# Phenol glucuronide

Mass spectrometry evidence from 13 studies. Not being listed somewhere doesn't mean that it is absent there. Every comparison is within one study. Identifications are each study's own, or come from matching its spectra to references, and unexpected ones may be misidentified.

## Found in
blood plasma (Homo sapiens): 3 studies
urine (Homo sapiens): 2 studies
blood plasma (Mus musculus): 2 studies
blood serum (Homo sapiens): 1 study
blood serum (Homo sapiens with Plasmodium falciparum): 1 study
blood plasma (Mus musculus with Plasmodium chabaudi): 1 study
blood serum (Mus musculus): 1 study
heart (Mus musculus): 1 study
colon mucosa (Mus musculus): 1 study
stomach contents (Mus musculus): 1 study
proximal small intestine contents (Mus musculus): 1 study
mid small intestine contents (Mus musculus): 1 study
distal small intestine contents (Mus musculus): 1 study
cecal contents (Mus musculus): 1 study
colon contents (Mus musculus): 1 study
blood plasma (Rattus norvegicus): 1 study

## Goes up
luminal contents of the cecum of C57BL/6 mice; amoxicillin vs vehicle: 2.2-fold (n=6)
luminal contents of the colon of C57BL/6 mice; amoxicillin vs vehicle: 1.8-fold (n=5)

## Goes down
EDTA blood plasma of 10-month-old male db/db mice vs EDTA blood plasma of 10-month-old male db/m mice; db/db diabetic vs db/m control, both at daytime (ZT5): 3.7-fold (n=4)
EDTA blood plasma of 10-month-old male db/m mice; night (ZT17) vs day (ZT5) in db/m mice: 2.5-fold (n=3)
plasma of female NZO/HILtJ mice; Plasmodium chabaudi infection vs uninfected: 1.6-fold (n=10)